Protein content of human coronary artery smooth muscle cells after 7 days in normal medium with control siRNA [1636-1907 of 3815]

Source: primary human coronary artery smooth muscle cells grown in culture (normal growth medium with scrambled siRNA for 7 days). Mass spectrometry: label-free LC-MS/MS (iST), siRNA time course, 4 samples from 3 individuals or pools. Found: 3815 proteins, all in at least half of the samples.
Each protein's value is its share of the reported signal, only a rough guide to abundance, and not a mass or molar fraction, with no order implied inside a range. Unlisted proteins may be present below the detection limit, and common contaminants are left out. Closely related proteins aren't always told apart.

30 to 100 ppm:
Gene or accession	Protein id
A8K329	A8K329
B4DRS6	B4DRS6
CAV2	P51636
COL4A2	A0A024RDW8
CSPG4	Q6UVK1
EIF2AK2	P19525
HDGF	P51858
MTHFD2	P13995
NSUN2	Q08J23
SORBS1	Q9BX66
STING	A0A2R3XZB7

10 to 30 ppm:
Symbol	Accession
A0A140VJL6	A0A140VJL6
A1KY36	A1KY36
A8K1J3	A8K1J3
A8K3Y8	A8K3Y8
A8K4K9	A8K4K9
A8K5C2	A8K5C2
A8K6K2	A8K6K2
A8K6K7	A8K6K7
A8K6M4	A8K6M4
A8K769	A8K769
A8KA19	A8KA19
A8KAL2	A8KAL2
ABCC1	P33527
ABHD14A-ACY1	A0A1B0GW23
ACOT2	P49753
ACOT9	Q9Y305
ACP2	P11117
ADGRL2	O95490
ADI1	Q9BV57
ADRM1	Q16186
AHCYL1	A0A024R0A8
AIDA	Q96BJ3
AIP	A5JGZ4
ALDH4A1	P30038
APOE	P02649
ARHGAP17	Q68EM7
ARHGDIB	P52566
ARMC9	Q7Z3E5
ARMCX1	Q9P291
ATP13A1	A0A024R7N2
ATP6V0A1	Q93050
ATP6V1F	A4D1K0
B2RAQ8	B2RAQ8
B2RBP3	B2RBP3
B3KM58	B3KM58
B3KTJ9	B3KTJ9
B4DFU8	B4DFU8
B4DL07	B4DL07
B4DLN1	B4DLN1
B4DN31	B4DN31
B4GALT1	P15291
BCL2L13	Q9BXK5
C0LQF2	C0LQF2
C12orf57	Q99622
C15orf24	A0A024R9K7
CASK	O14936
CASP3	P42574
CD109	Q6YHK3
CD151	A0A024RCB3
CD276	Q5ZPR3
CD2AP	Q9Y5K6
CDC42BPB	A0A024R6N2
CDC42EP1	Q00587
CDIPT	B3KY94
CDKN2A	K7PML8
CES1	P23141
CIAPIN1	Q6FI81
COMMD2	Q86X83
COMMD4	Q9H0A8
COMT	A0A286SD53
COPS6	Q7L5N1
COPS7A	Q9UBW8
COX4NB	Q53Y03
CPOX	P36551
CRABP2	P29373
CTBP1	Q13363
CYC1	P08574
CYTSA	B2RMV2
CZIB	Q9NWV4
DCBLD2	Q96PD2
DCLK1	O15075
DCN	P07585
DCTN3	O75935
DCTN4	A0A0S2Z5D4
DENND4C	Q5VZ89
DNAJC3	Q13217
DNAJC5	Q9H3Z4
DPM1	H0Y368
DRG1	Q9Y295
DTD1	Q496C9
DUSP3	B5BUI8
DYNLL2	Q96FJ2
EDEM3	Q9BZQ6
EHD3	Q9NZN3
EIF2B2	P49770
ELN	A7L3I8
EPHA2	P29317
EPN1	Q9Y6I3
ERC1	X6RLX0
EXOC1	A0A024RDA9
EXOC3	O60645
EXOC5	A0A0A0MSI8
EXOC6B	A0A0U1RRB6
FADS2	O95864
FARP1	C9JME2
FGF2	A0A087WUF6
FNTA	D3DSY9
GALK1	P51570
GALNT1	A0A024RC48
GAPVD1	A0A024R8A2
GAR1	Q9NY12
GCLM	P48507
GJA1	P17302
GREM1	O60565
GRPEL1	Q9HAV7
GYG1	Q8N5Y3
H1-10	Q92522
hCG_31253	A0A024R8A7
HDHD2	Q9H0R4
HECTD1	A0A087X2H1
HEL20	V9HWF9
HMGCL	P35914
HMGCS1	A0A024R059
HMGN1	P05114
HSBP1	O75506
HSDL2	Q6YN16
IDI1	Q13907
ILVBL	A1L0T0
INPPL1	O15357
ITPR1	Q14643
ITSN1	Q14BD4
LAMA5	O15230
LAMTOR2	Q9Y2Q5
LAMTOR5	O43504
LANCL2	Q9NS86
LEMD2	Q8NC56
LIMS1	P48059
LNPK	Q9C0E8
LRRC32	Q14392
LSM2	Q9Y333
LUC7L2	A0A0A6YYJ8
LUZP1	A0A024RAC0
LXN	Q9BS40
M6PR	P20645
MANBA	A0A2R8YEC9
MAVS	Q7Z434
MEST	Q5EB52
METAP1	P53582
MME	B7ZKY6
MPZL1	A8K5D4
NAA50	Q9GZZ1
NAE1	Q13564
NAPG	Q99747
NCOA7	Q8NI08
NDUFA5	A0A024R745
NDUFAF4	Q9P032
NDUFS2	O75306
NDUFS6	O75380
NDUFS7	F5GXJ1
NDUFS8	O00217
NDUFV1	P49821
NIPSNAP1	Q9BPW8
NOP16	Q9Y3C1
NRDC	B1AKJ5
NT5DC1	Q5TFE4
NUDT2	P50583
NUDT21	A0A024R6W2
OCIAD1	Q9NX40
OSBP	P22059
P4HA3	Q7Z4N8
PABPC4	Q6IQ30
PABPN1	Q86U42
PACS1	A0A024R5H6
PAPPA	Q13219
PAPSS1	O43252
PDCD10	Q9BUL8
PDE4DIP	A0A075B749
PITPNA	F5GWE5
PLCB3	Q01970
PLCG1	Q4LE43
PODXL	B7ZKQ8
POFUT1	Q9H488
POTEJ	P0CG39
PPP1R12C	Q9BZL4
PPP1R14B	A0A024R563
PPP2R1B	P30154
PPP2R5C	H0YJ75
PPP5C	P53041
PRKAA1	Q13131
PRKRA	O75569
PSMD9	O00233
PSPC1	Q8WXF1
PTGS2	P35354
PTK2	E7ESA6
PTPN1	A8K3M3
PTPN23	Q9H3S7
Q2F838	Q2F838
Q59ED7	Q59ED7
Q71UA4	Q71UA4
Q9NX12	Q9NX12
RAB11FIP5	A0A1B0GTL5
RAB13	Q504R6
RAB34	Q9BZG1
RAB3GAP2	Q9H2M9
RAB4A	A0A024R3U9
RAB8B	Q92930
RABGAP1	Q9Y3P9
RANBP2	P49792
RAP2C	Q9Y3L5
RASA1	A0A024RAL2
RBBP7	Q6FHQ0
RBM14	A0A0S2Z4Z0
RETSAT	Q6NUM9
RIC8A	Q9NPQ8
RTCA	O00442
RTN1	Q16799
SDSL	A0A024RBL2
SELENOF	O60613
SEPTIN8	Q92599
SERINC1	Q9NRX5
SERPINB8	P50452
SF3B2	Q13435
SLC12A2	Q53ZR1
SLC39A14	Q15043
SLC7A5	Q01650
SLIRP	Q9GZT3
SLIT3	O75094
SLK	Q9H2G2
SMAP	O00193
SMARCD2	Q92925
SNTB2	Q13425
SNX4	O95219
SPCS1	Q9Y6A9
SPG20	A0A024RDV9
SRA1	B3KNT3
SRP14	P37108
SRP9	P49458
STAT2	P52630
STRN3	A0AV58
SUFU	A0A223LX15
SUMO1	B8ZZN6
SUPT16H	Q9Y5B9
SYNC	Q9H7C4
TM9SF2	A0A024QYR8
TMEM165	Q9HC07
TMPO	P42166
TNFAIP3	D3TTZ3
TP53BP1	Q12888
TRAM2	Q15035
TRPV2	Q9Y5S1
TSC22D1	Q15714
TTLL12	A0A024R4U3
TXNRD2	Q9NNW7
UBA2	Q9UBT2
UBA5	Q9GZZ9
UBE2L6	O14933
UBE2V2	Q15819
UBE2Z	Q9H832
UBFD1	O14562
UBQLN2	Q9UHD9
UBXN6	Q9BZV1
UCHL5	Q5LJA9
USP15	Q9Y4E8
VASN	Q6EMK4
VDAC3	Q9Y277
VTA1	Q9NP79
WDFY1	A0A024R488
WDR44	Q5JSH3
WDR77	A0A024R0H7
YBX3	P16989
ZC3HC1	Q86WB0